## Homo sapiens LGI2 – Leucine-rich repeat LGI family member 2

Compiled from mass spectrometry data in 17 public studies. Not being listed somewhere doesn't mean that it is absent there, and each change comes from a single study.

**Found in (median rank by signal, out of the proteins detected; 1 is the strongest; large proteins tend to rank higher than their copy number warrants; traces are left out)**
cardiac organoids [rank 1900 of 5000 (2 studies, 1500 to 2200)]
midbrain organoids [rank 2600 of 6300 (1 study)]
brainstem [rank 2400 of 4000 (1 study)]
carotid atherosclerotic plaque [rank 3000 of 4400 (1 study)]
prefrontal cortex [rank 4300 of 8500 (1 study)]
anterior lens capsule [rank 3500 of 5500 (1 study)]
iPSC-derived dopaminergic neurons [rank 4500 of 8800 (1 study)]
thoracic aorta [rank 4000 of 6800 (1 study)]
NCI-H660 cells [rank 6000 of 9500 (1 study)]

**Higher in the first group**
10-week cortical organoids differentiated from human induced pluripotent stem cells vs human induced pluripotent stem cells (UCLiOO017-A-1 line) | cortical organoids (BrainPhys medium) vs undifferentiated iPSCs | quantified only in BrainPhys organoid (n=3)
frontal cortex tissue homogenates from human donors | Alzheimer's disease (Braak 4-6) vs non-demented controls (Braak 0-3) | 2-fold (n=30)
human hiPSC-derived Ngn2-induced neurons vs human hiPSCs | Ngn2-induced neurons (18 days) vs hiPSCs | 19-fold (n=2)
human iPSC-derived cells carrying doxycycline-inducible NGN2, cultured feeder-free | day 7 of neuronal induction vs undifferentiated iPSCs | quantified only in Day 7 neurons (n=3)
human iPSC-derived cells carrying doxycycline-inducible NGN2, cultured feeder-free | day 14 of neuronal induction vs undifferentiated iPSCs | quantified only in Day 14 neurons (n=3)
human iPSC-derived cardiomyocytes | day 60 vs day 5 of maturation, cTnC D65A mutant | quantified only in D65A day 60 flat (n=3)
human KOLF2.1J iPSCs differentiated into neurons in culture | day 10 of neuronal differentiation vs undifferentiated iPSCs | 4.8-fold (n=5)
human KOLF2.1J iPSCs differentiated into neurons in culture | day 14 of neuronal differentiation vs undifferentiated iPSCs | 7.9-fold (n=5)
human KOLF2.1J iPSCs differentiated into neurons in culture | day 21 of neuronal differentiation vs undifferentiated iPSCs | 10-fold (n=5)
human KOLF2.1J iPSCs differentiated into neurons in culture | day 28 of neuronal differentiation vs undifferentiated iPSCs | 12-fold (n=5)

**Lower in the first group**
tissue-engineered human veins | reconditioning with whole blood vs decellularized | 1.5-fold (n=15)